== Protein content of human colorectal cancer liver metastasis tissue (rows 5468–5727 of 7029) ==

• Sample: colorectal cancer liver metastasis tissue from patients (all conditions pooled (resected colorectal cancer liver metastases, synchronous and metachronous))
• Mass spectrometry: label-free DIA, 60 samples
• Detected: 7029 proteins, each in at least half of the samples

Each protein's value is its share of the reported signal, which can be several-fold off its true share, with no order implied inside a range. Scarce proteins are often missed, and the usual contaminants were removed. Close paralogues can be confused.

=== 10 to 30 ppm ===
• ABCB11, Bile salt export pump [O95342]
• ABHD6, Monoacylglycerol lipase ABHD6 [Q9BV23]
• ACE2, Angiotensin-converting enzyme 2 [Q9BYF1]
• ACP6, Lysophosphatidic acid phosphatase type 6 [Q9NPH0]
• ADAM15, Disintegrin and metalloproteinase domain-containing protein 15 [Q13444]
• ADGRG1, Adhesion G-protein coupled receptor G1 [Q9Y653]
• AGR3, Anterior gradient protein 3 [Q8TD06]
• AKT2, RAC-beta serine/threonine-protein kinase [P31751]
• ANKLE2, Ankyrin repeat and LEM domain-containing protein 2 [Q86XL3]
• ANKRD28, Serine/threonine-protein phosphatase 6 regulatory ankyrin repeat subunit A [O15084]
• ANKRD30A/ANKRD30B, Ankyrin repeat domain-containing protein 30A [Q9BXX3]
• AP5Z1, AP-5 complex subunit zeta-1 [O43299]
• APOC2, Apolipoprotein C-II [P02655]
• ARHGAP12, Rho GTPase-activating protein 12 [Q8IWW6]
• ARHGEF11, Rho guanine nucleotide exchange factor 11 [O15085]
• ARHGEF40, Rho guanine nucleotide exchange factor 40 [Q8TER5]
• ARL15, ADP-ribosylation factor-like protein 15 [Q9NXU5]
• ARL5A/ARL5B, ADP-ribosylation factor-like protein 5A [Q9Y689]
• ARMC6, Armadillo repeat-containing protein 6 [Q6NXE6]
• ATP6V0A2, V-type proton ATPase 116 kDa subunit a 2 [Q9Y487]
• B3GNT2, N-acetyllactosaminide beta-1,3-N-acetylglucosaminyltransferase 2 [Q9NY97]
• B4GALT7, Beta-1,4-galactosyltransferase 7 [Q9UBV7]
• B4GAT1, Beta-1,4-glucuronyltransferase 1 [O43505]
• BICD2, Protein bicaudal D homolog 2 [Q8TD16]
• BNIP3L, BCL2/adenovirus E1B 19 kDa protein-interacting protein 3-like [O60238]
• BOD1L1, Biorientation of chromosomes in cell division protein 1-like 1 [Q8NFC6]
• BRK1, Protein BRICK1 [Q8WUW1]
• BSPRY, B box and SPRY domain-containing protein [Q5W0U4]
• BTK, Tyrosine-protein kinase BTK [Q06187]
• C11orf96, Uncharacterized protein C11orf96 [Q7Z7L8]
• C18orf63, Uncharacterized protein C18orf63 [Q68DL7]
• C19orf53, Leydig cell tumor 10 kDa protein homolog [Q9UNZ5]
• C8orf33, UPF0488 protein C8orf33 [Q9H7E9]
• CADM1, Cell adhesion molecule 1 [Q9BY67]
• CALHM5, Calcium homeostasis modulator protein 5 [Q8N5C1]
• CALML4, Calmodulin-like protein 4 [Q96GE6]
• CAPS, Calcyphosin [Q13938]
• CBLL1, E3 ubiquitin-protein ligase Hakai [Q75N03]
• CCDC88B, Coiled-coil domain-containing protein 88B [A6NC98]
• CD36, Platelet glycoprotein 4 [P16671]
• CDC27, Cell division cycle protein 27 homolog [P30260]
• CDC42BPA, Serine/threonine-protein kinase MRCK alpha [Q5VT25]
• CDHR5, Cadherin-related family member 5 [Q9HBB8]
• CDK4, Cyclin-dependent kinase 4 [P11802]
• CGGBP1, CGG triplet repeat-binding protein 1 [Q9UFW8]
• CGNL1, Cingulin-like protein 1 [Q0VF96]
• CHCHD1, Small ribosomal subunit protein mS37 [Q96BP2]
• CHCHD6, MICOS complex subunit MIC25 [Q9BRQ6]
• CHD1, Chromodomain-helicase-DNA-binding protein 1 [O14646]
• CHMP7, Charged multivesicular body protein 7 [Q8WUX9]
• CHST14, Carbohydrate sulfotransferase 14 [Q8NCH0]
• CLCN6, H(+)/Cl(-) exchange transporter 6 [P51797]
• CLP1, Polyribonucleotide 5'-hydroxyl-kinase Clp1 [Q92989]
• CNNM3, Metal transporter CNNM3 [Q8NE01]
• COPZ2, Coatomer subunit zeta-2 [Q9P299]
• COQ10B, Coenzyme Q-binding protein COQ10 homolog B, mitochondrial [Q9H8M1]
• CPZ, Carboxypeptidase Z [Q66K79]
• CRELD1, Protein disulfide isomerase CRELD1 [Q96HD1]
• CRELD2, Protein disulfide isomerase CRELD2 [Q6UXH1]
• CROT, Peroxisomal carnitine O-octanoyltransferase [Q9UKG9]
• CTSF, Cathepsin F [Q9UBX1]
• CYB5R4, Cytochrome b5 reductase 4 [Q7L1T6]
• DDX19A, ATP-dependent RNA helicase DDX19A [Q9NUU7]
• DDX20, Probable ATP-dependent RNA helicase DDX20 [Q9UHI6]
• DDX28, Probable ATP-dependent RNA helicase DDX28 [Q9NUL7]
• DFFB, DNA fragmentation factor subunit beta [O76075]
• DGKI/DGKZ, Diacylglycerol kinase iota [O75912]
• DHX8, ATP-dependent RNA helicase DHX8 [Q14562]
• DMXL2, DmX-like protein 2 [Q8TDJ6]
• EDIL3, EGF-like repeat and discoidin I-like domain-containing protein 3 [O43854]
• EEPD1, Endonuclease/exonuclease/phosphatase family domain-containing protein 1 [Q7L9B9]
• EHBP1, EH domain-binding protein 1 [Q8NDI1]
• EIF1AD, Probable RNA-binding protein EIF1AD [Q8N9N8]
• EIF5A2, Eukaryotic translation initiation factor 5A-2 [Q9GZV4]
• ERCC3, General transcription and DNA repair factor IIH helicase/translocase subunit XPB [P19447]
• ESAM, Endothelial cell-selective adhesion molecule [Q96AP7]
• ESF1, ESF1 homolog [Q9H501]
• ETV6, Transcription factor ETV6 [P41212]
• FBXW11, F-box/WD repeat-containing protein 11 [Q9UKB1]
• FLYWCH1/FLYWCH2, FLYWCH-type zinc finger-containing protein 1 [Q4VC44]
• FNBP4, Formin-binding protein 4 [Q8N3X1]
• FPGT, Fucose-1-phosphate guanylyltransferase [O14772]
• FRMD8, FERM domain-containing protein 8 [Q9BZ67]
• FUT8, Alpha-(1,6)-fucosyltransferase [Q9BYC5]
• GEMIN6, Gem-associated protein 6 [Q8WXD5]
• GFM2, Ribosome-releasing factor 2, mitochondrial [Q969S9]
• GGA3, ADP-ribosylation factor-binding protein GGA3 [Q9NZ52]
• GID8, Glucose-induced degradation protein 8 homolog [Q9NWU2]
• GIMAP8, GTPase IMAP family member 8 [Q8ND71]
• GNB1L, Guanine nucleotide-binding protein subunit beta-like protein 1 [Q9BYB4]
• GRB7, Growth factor receptor-bound protein 7 [Q14451]
• GRK6, G protein-coupled receptor kinase 6 [P43250]
• GSDMB, Gasdermin-B [Q8TAX9]
• GTF2A1, Transcription initiation factor IIA subunit 1 [P52655]
• GTF2E1, General transcription factor IIE subunit 1 [P29083]
• GUCY1A1, Guanylate cyclase soluble subunit alpha-1 [Q02108]
• HLA-DMA, HLA class II histocompatibility antigen, DM alpha chain [P28067]
• HPF1, Histone PARylation factor 1 [Q9NWY4]
• HSF1, Heat shock factor protein 1 [Q00613]
• HSPB8, Heat shock protein beta-8 [Q9UJY1]
• ICMT, Protein-S-isoprenylcysteine O-methyltransferase [O60725]
• IGFBP2, Insulin-like growth factor-binding protein 2 [P18065]
• IGFBP5, Insulin-like growth factor-binding protein 5 [P24593]
• INTS14, Integrator complex subunit 14 [Q96SY0]
• INTS9, Integrator complex subunit 9 [Q9NV88]
• IPO11, Importin-11 [Q9UI26]
• IPO13, Importin-13 [O94829]
• IPO8, Importin-8 [O15397]
• ITGA9, Integrin alpha-9 [Q13797]
• ITPKA, Inositol-trisphosphate 3-kinase A [P23677]
• KANK1, KN motif and ankyrin repeat domain-containing protein 1 [Q14678]
• KIFAP3, Kinesin-associated protein 3 [Q92845]
• KLHL36, Kelch-like protein 36 [Q8N4N3]
• KMO, Kynurenine 3-monooxygenase [O15229]
• LAMA1, Laminin subunit alpha-1 [P25391]
• LHFPL2, LHFPL tetraspan subfamily member 2 protein [Q6ZUX7]
• LILRB4, Leukocyte immunoglobulin-like receptor subfamily B member 4 [Q8NHJ6]
• LITAF, Lipopolysaccharide-induced tumor necrosis factor-alpha factor [Q99732]
• LONP2, Lon protease homolog 2, peroxisomal [Q86WA8]
• LOXL1, Lysyl oxidase homolog 1 [Q08397]
• LRRC8A, Volume-regulated anion channel subunit LRRC8A [Q8IWT6]
• MALSU1, Mitochondrial assembly of ribosomal large subunit protein 1 [Q96EH3]
• MAP4K4, Mitogen-activated protein kinase kinase kinase kinase 4 [O95819]
• MARK3, MAP/microtubule affinity-regulating kinase 3 [P27448]
• MCEMP1, Mast cell-expressed membrane protein 1 [Q8IX19]
• MCM3AP, Germinal-center associated nuclear protein [O60318]
• MCUR1, Mitochondrial calcium uniporter regulator 1 [Q96AQ8]
• MED1, Mediator of RNA polymerase II transcription subunit 1 [Q15648]
• MEGF6, Multiple epidermal growth factor-like domains protein 6 [O75095]
• METTL16, RNA N(6)-adenosine-methyltransferase METTL16 [Q86W50]
• MGAT5, Alpha-1,6-mannosylglycoprotein 6-beta-N-acetylglucosaminyltransferase A [Q09328]
• Mgu, Uroporphyrinogen-III synthase [P10746]
• MICAL3, [F-actin]-monooxygenase MICAL3 [Q7RTP6]
• MICU1, Calcium uptake protein 1, mitochondrial [Q9BPX6]
• MMTAG2, Multiple myeloma tumor-associated protein 2 [Q9BU76]
• MTMR2, Phosphatidylinositol-3,5-bisphosphate 3-phosphatase MTMR2 [Q13614]
• MUL1, Mitochondrial ubiquitin ligase activator of NFKB 1 [Q969V5]
• MXRA8, Matrix remodeling-associated protein 8 [Q9BRK3]
• MYL6B, Myosin light chain 6B [P14649]
• MYO5C, Unconventional myosin-Vc [Q9NQX4]
• NCAPD2, Condensin complex subunit 1 [Q15021]
• NCKIPSD, NCK-interacting protein with SH3 domain [Q9NZQ3]
• NFIA, Nuclear factor 1 A-type [Q12857]
• NFYB, Nuclear transcription factor Y subunit beta [P25208]
• NOL4L, Nucleolar protein 4-like [Q96MY1]
• NOMO2/NOMO3, BOS complex subunit NOMO2 [Q5JPE7]
• NR2C2, Nuclear receptor subfamily 2 group C member 2 [P49116]
• NUDT4B, Diphosphoinositol polyphosphate phosphohydrolase NUDT4B [A0A024RBG1]
• NUFIP2, FMR1-interacting protein NUFIP2 [Q7Z417]
• NXN, Nucleoredoxin [Q6DKJ4]
• OASL, 2'-5'-oligoadenylate synthase-like protein [Q15646]
• OSBPL1A, Oxysterol-binding protein-related protein 1 [Q9BXW6]
• OSTM1, Osteopetrosis-associated transmembrane protein 1 [Q86WC4]
• PALS1, Protein PALS1 [Q8N3R9]
• PANK3/PANK2, Pantothenate kinase 3 [Q9H999]
• PAXBP1, PAX3- and PAX7-binding protein 1 [Q9Y5B6]
• PCDHGA11, Protocadherin gamma-A11 [Q9Y5H2]
• PDRG1, p53 and DNA damage-regulated protein 1 [Q9NUG6]
• PEAK1, Inactive tyrosine-protein kinase PEAK1 [Q9H792]
• PFKFB3, 6-phosphofructo-2-kinase/fructose-2,6-bisphosphatase 3 [Q16875]
• PHF2, Lysine-specific demethylase PHF2 [O75151]
• PIGO, GPI ethanolamine phosphate transferase 3, catalytic subunit [Q8TEQ8]
• PIP5K1C, Phosphatidylinositol 4-phosphate 5-kinase type-1 gamma [O60331]
• PLCB4, 1-phosphatidylinositol 4,5-bisphosphate phosphodiesterase beta-4 [Q15147]
• PLPP1, Phospholipid phosphatase 1 [O14494]
• PLSCR3, Phospholipid scramblase 3 [Q9NRY6]
• PLSCR4, Phospholipid scramblase 4 [Q9NRQ2]
• PLVAP, Plasmalemma vesicle-associated protein [Q9BX97]
• PLXNA1, Plexin-A1 [Q9UIW2]
• POLG, DNA polymerase subunit gamma-1 [P54098]
• POLR1F, DNA-directed RNA polymerase I subunit RPA43 [Q3B726]
• POLR3A, DNA-directed RNA polymerase III subunit RPC1 [O14802]
• PPM1H, Protein phosphatase 1H [Q9ULR3]
• PPP2R2D, Serine/threonine-protein phosphatase 2A 55 kDa regulatory subunit B delta isoform [Q66LE6]
• PPP4R3B, Serine/threonine-protein phosphatase 4 regulatory subunit 3B [Q5MIZ7]
• PRNP, Major prion protein [P04156]
• PTPN7, Tyrosine-protein phosphatase non-receptor type 7 [P35236]
• RABEP1, Rab GTPase-binding effector protein 1 [Q15276]
• RACGAP1, Rac GTPase-activating protein 1 [Q9H0H5]
• RALBP1, RalA-binding protein 1 [Q15311]
• RANBP10, Ran-binding protein 10 [Q6VN20]
• RANBP6, Ran-binding protein 6 [O60518]
• RAP2A, Ras-related protein Rap-2a [P10114]
• RASSF5, Ras association domain-containing protein 5 [Q8WWW0]
• RBBP6, E3 ubiquitin-protein ligase RBBP6 [Q7Z6E9]
• RBCK1, RanBP-type and C3HC4-type zinc finger-containing protein 1 [Q9BYM8]
• RBM45, RNA-binding protein 45 [Q8IUH3]
• RBMS2, RNA-binding motif, single-stranded-interacting protein 2 [Q15434]
• RBP5, Retinol-binding protein 5 [P82980]
• REEP3, Receptor expression-enhancing protein 3 [Q6NUK4]
• REPS2, RalBP1-associated Eps domain-containing protein 2 [Q8NFH8]
• RIOX1, Ribosomal oxygenase 1 [Q9H6W3]
• RIPK2, Receptor-interacting serine/threonine-protein kinase 2 [O43353]
• RMC1, Regulator of MON1-CCZ1 complex [Q96DM3]
• RPP25, Ribonuclease P protein subunit p25 [Q9BUL9]
• SAP130, Histone deacetylase complex subunit SAP130 [Q9H0E3]
• SCAF11, Protein SCAF11 [Q99590]
• SELENON, Selenoprotein N [Q9NZV5]
• SELENOW, Selenoprotein W [P63302]
• SEMA4B, Semaphorin-4B [Q9NPR2]
• SEPSECS, O-phosphoseryl-tRNA(Sec) selenium transferase [Q9HD40]
• SEPTIN4, Septin-4 [O43236]
• SF3B5, Splicing factor 3B subunit 5 [Q9BWJ5]
• SH2D4A, SH2 domain-containing protein 4A [Q9H788]
• SH3BP5L, SH3 domain-binding protein 5-like [Q7L8J4]
• SH3D19, SH3 domain-containing protein 19 [Q5HYK7]
• SHH, Sonic hedgehog protein [Q15465]
• SIGLEC1, Sialoadhesin [Q9BZZ2]
• SIGLEC7, Sialic acid-binding Ig-like lectin 7 [Q9Y286]
• SLC25A17, Peroxisomal membrane protein PMP34 [O43808]
• SLC25A32, Solute carrier family 25 member 32 [Q9H2D1]
• SLC39A14, Metal cation symporter ZIP14 [Q15043]
• SMARCD1, SWI/SNF-related matrix-associated actin-dependent regulator of chromatin subfamily D member 1 [Q96GM5]
• SNUPN, Snurportin-1 [O95149]
• SNX33, Sorting nexin-33 [Q8WV41]
• SPON1, Spondin-1 [Q9HCB6]
• SPP2, Secreted phosphoprotein 24 [Q13103]
• SPPL2A, Signal peptide peptidase-like 2A [Q8TCT8]
• STK11IP, Serine/threonine-protein kinase 11-interacting protein [Q8N1F8]
• STON1, Stonin-1 [Q9Y6Q2]
• SYTL1, Synaptotagmin-like protein 1 [Q8IYJ3]
• TACSTD2, Tumor-associated calcium signal transducer 2 [P09758]
• TBC1D10A, TBC1 domain family member 10A [Q9BXI6]
• TBC1D13, TBC1 domain family member 13 [Q9NVG8]
• TCEAL4, Transcription elongation factor A protein-like 4 [Q96EI5]
• THOC7, THO complex subunit 7 [Q6I9Y2]
• THUMPD3, tRNA (guanine(6)-N(2))-methyltransferase THUMP3 [Q9BV44]
• TIA1, Cytotoxic granule associated RNA binding protein TIA1 [P31483]
• TMEM167B, Protein kish-B [Q9NRX6]
• TMEM30B, Cell cycle control protein 50B [Q3MIR4]
• TMEM41A, Transmembrane protein 41A [Q96HV5]
• TMOD1, Tropomodulin-1 [P28289]
• TNIP1, TNFAIP3-interacting protein 1 [Q15025]
• TRIM33, E3 ubiquitin-protein ligase TRIM33 [Q9UPN9]
• TRIM5/TRIM34/TRIM6, Tripartite motif-containing protein 5 [Q9C035]
• TRIP4, Activating signal cointegrator 1 [Q15650]
• TRMT2A, tRNA (uracil-5-)-methyltransferase homolog A [Q8IZ69]
• TRMT61A, tRNA (adenine(58)-N(1))-methyltransferase catalytic subunit TRMT61A [Q96FX7]
• TRMT61B, tRNA (adenine(58)-N(1))-methyltransferase, mitochondrial [Q9BVS5]
• TTPA, Alpha-tocopherol transfer protein [P49638]
• TUBGCP4, Gamma-tubulin complex component 4 [Q9UGJ1]
• TUT7, Terminal uridylyltransferase 7 [Q5VYS8]
• UBE2C, Ubiquitin-conjugating enzyme E2 C [O00762]
• UBR7, Putative E3 ubiquitin-protein ligase UBR7 [Q8N806]
• UGT2B10, UDP-glucuronosyltransferase 2B10 [P36537]
• USP12/USP46, Ubiquitin carboxyl-terminal hydrolase 12 [O75317]
• UVRAG, UV radiation resistance-associated gene protein [Q9P2Y5]
• VAMP2, Vesicle-associated membrane protein 2 [P63027]
• VPS72, Vacuolar protein sorting-associated protein 72 homolog [Q15906]
• VPS8, Vacuolar protein sorting-associated protein 8 homolog [Q8N3P4]
• VTI1A, Vesicle transport through interaction with t-SNAREs homolog 1A [Q96AJ9]
• WDFY4, WD repeat- and FYVE domain-containing protein 4 [Q6ZS81]
• WDR7, WD repeat-containing protein 7 [Q9Y4E6]
• WIPF2, WAS/WASL-interacting protein family member 2 [Q8TF74]
• ZBED1, E3 SUMO-protein ligase ZBED1 [O96006]
• ZDHHC5, Palmitoyltransferase ZDHHC5 [Q9C0B5]
• ZNF185, Zinc finger protein 185 [O15231]
• ZNF384, Zinc finger protein 384 [Q8TF68]
• ZNRF2, E3 ubiquitin-protein ligase ZNRF2 [Q8NHG8]

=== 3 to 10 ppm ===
• GTPBP3, 5-taurinomethyluridine-[tRNA] synthase subunit GTPB3, mitochondrial [Q969Y2]